== Proteome changes after shRNA knockdown of ZDHHC9 in human 143B osteosarcoma cells ==

ZDHHC9 is a DHHC-family palmitoyltransferase that attaches palmitate to cysteines of substrate proteins, including RAS GTPases, which helps anchor them to membranes. Human 143B osteosarcoma cells were given an shRNA against ZDHHC9 or a non-targeting control shRNA, and whole-cell lysates were compared by label-free mass spectrometry.

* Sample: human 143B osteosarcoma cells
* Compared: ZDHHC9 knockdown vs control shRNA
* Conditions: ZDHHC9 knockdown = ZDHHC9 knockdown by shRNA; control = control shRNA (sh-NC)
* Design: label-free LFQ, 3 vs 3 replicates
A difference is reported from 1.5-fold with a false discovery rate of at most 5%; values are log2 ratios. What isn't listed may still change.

Of 4524 proteins tested, 27 were higher and 11 lower in “ZDHHC9 knockdown” than in “control”.

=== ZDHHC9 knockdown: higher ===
* MOCOS | +2.2, 2/2 agree, q=0.05
* TIMP3 | +1.8, 3/3 agree, q=0.02
* VAT1L | +1.5, 3/3 agree, q=0.002
* CRABP1 | +1.3, 3/3 agree, q=0.02
* MGLL | +1.2, 3/3 agree, q=0.02
* NT5E | +1.2, 3/3 agree, q=0.03
* FSTL1 | +1.1, 3/3 agree, q=0.03
* SORL1 | +1.1, 3/3 agree, q=0.02
* LRRC8A | +1.1, 3/3 agree, q=0.02
* CDK5RAP1 | +1.0, 3/3 agree, q=0.02
* CCDC25 | +0.9, 3/3 agree, q=0.03
* MVP | +0.9, 3/3 agree, q=0.02
* LYPLA2 | +0.9, 3/3 agree, q=0.05
* EPN2 | +0.9, 3/3 agree, q=0.05
* CDK6 | +0.9, 3/3 agree, q=0.05
* ATE1 | +0.8, 3/3 agree, q=0.02
* PNKP | +0.8, 3/3 agree, q=0.02
* GNS | +0.8, 3/3 agree, q=0.02
* MACROH2A1 | +0.8, 3/3 agree, q=0.02
* STAT3 | +0.7, 3/3 agree, q=0.03
* DYNC1LI2 | +0.7, 3/3 agree, q=0.02
* KIAA1217 | +0.7, 3/3 agree, q=0.05
* GLG1 | +0.7, 3/3 agree, q=0.02
* HNRNPAB | +0.7, 3/3 agree, q=0.02
* SORT1 | +0.7, 3/3 agree, q=0.02
* CYB5R2 | +0.6, 3/3 agree, q=0.03
* WASH3P/WASH2P | +0.6, 3/3 agree, q=0.04

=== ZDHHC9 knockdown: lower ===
* GFM2 | -1.3, 3/3 agree, q=0.04
* QTRT1 | -1.1, 3/3 agree, q=0.02
* SLC4A7 | -0.9, 3/3 agree, q=0.02
* LSM14B | -0.9, 3/3 agree, q=0.03
* MBNL1/MBNL2 | -0.8, 3/3 agree, q=0.02
* RAB5B | -0.8, 3/3 agree, q=0.04
* EEF1A2 | -0.7, 3/3 agree, q=0.05
* COA7 | -0.7, 3/3 agree, q=0.03
* STAM | -0.7, 3/3 agree, q=0.03
* LCLAT1 | -0.6, 3/3 agree, q=0.03
* ACSS1 | -0.6, 3/3 agree, q=0.04

Few proteins shift, and most changes are under threefold, with no single pathway dominating. The acyl-protein thioesterase LYPLA2, which removes palmitate from proteins, rises along with TIMP3, CDK6 and STAT3.